# Drosophila melanogaster 14-3-3 protein zeta (14-3-3zeta) [P29310]

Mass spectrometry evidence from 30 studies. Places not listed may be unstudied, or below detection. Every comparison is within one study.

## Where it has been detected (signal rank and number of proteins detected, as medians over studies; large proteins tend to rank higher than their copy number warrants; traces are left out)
  S2 cells	no. 17 of 1400 (1 study)
  S2R+ cells	no. 37 of 4200 (1 study)
  head	no. 48 of 4600 (4 studies, 32 to 75)
  S2 cells (Drosophila melanogaster with Cricket paralysis virus)	no. 24 of 750 (2 studies, 17 to 30)
  midgut	no. 39 of 1400 (3 studies, 38 to 78)
  prepupa	no. 100 of 6900 (1 study)
  larva	no. 130 of 5100 (2 studies, 130 to 140)
  whole body	no. 120 of 3100 (3 studies, 110 to 240)
  embryo	no. 110 of 1600 (1 study)
  flight muscle	no. 160 of 2200 (1 study)
  preblastoderm embryo extract	no. 230 of 2500 (1 study)
  female reproductive tract	no. 200 of 1700 (1 study)
  testis	no. 390 of 5700 (1 study)
  trachea	no. 170 of 700 (1 study)
  male accessory gland	no. 300 of 1500 (1 study)

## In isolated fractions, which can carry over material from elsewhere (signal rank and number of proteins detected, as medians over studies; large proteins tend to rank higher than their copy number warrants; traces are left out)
  ovarian somatic cells, chromatin	no. 1 of 690 (1 study)
  L2-4 cells, cytoplasm	no. 58 of 3300 (1 study)
  L2-4 cells, membranes	no. 91 of 3900 (1 study)
  L2-4 cells, soluble nuclear extract	no. 170 of 3800 (1 study)
  S2 cells, lipid droplets	no. 200 of 4100 (1 study)
  brain, mitochondria	no. 180 of 2000 (1 study)
  Kc167 cells, nucleus	no. 240 of 3600 (1 study)
  embryo, nucleus	no. 260 of 3600 (1 study)
  L2-4 cells, final pellet	no. 280 of 3300 (1 study)
  L2-4 cells, chromatin	no. 300 of 3400 (1 study)
  embryo, nuclear matrix	no. 210 of 1300 (1 study)

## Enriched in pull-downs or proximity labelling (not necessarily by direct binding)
  Golgi Mgat2-TurboID vs cytosolic V5-TurboID labeling — NeutrAvidin pull-downs of biotinylated proteins from fat body of Drosophila melanogaster larvae 6 h after wing imaginal disc ablation — 3.6x (n=3)
  ER BirA*G3-ER vs cytosolic V5-TurboID labeling — NeutrAvidin pull-downs of biotinylated proteins from fat body of Drosophila melanogaster larvae 6 h after wing imaginal disc ablation — 4.5x (n=3)
  Golgi Mgat2-TurboID vs cytosolic V5-TurboID labeling — NeutrAvidin pull-downs of biotinylated proteins from fat body of Drosophila melanogaster larvae 0 h after wing imaginal disc ablation — 4x (n=3)
  ER BirA*G3-ER vs cytosolic V5-TurboID labeling — NeutrAvidin pull-downs of biotinylated proteins from fat body of Drosophila melanogaster larvae 0 h after wing imaginal disc ablation — 5.6x (n=3)
  GFP-Fbxo42 pull-down vs GFP alone — anti-GFP pull-downs from ovaries of Drosophila melanogaster expressing GFP-tagged proteins — 7.4x (n=2)
  Myc::Ecd wild-type pull-down vs mock — anti-Myc immunoprecipitates from Drosophila melanogaster S2 cells — 2.3x (n=4)
  Myc::Ecd del34 pull-down vs mock — anti-Myc immunoprecipitates from Drosophila melanogaster S2 cells — 3.6x (n=4)
  MIM-Emerald pull-down vs yw control pull-down — anti-GFP pull-downs from salivary glands of third instar Drosophila melanogaster larvae — 3.7x (n=4)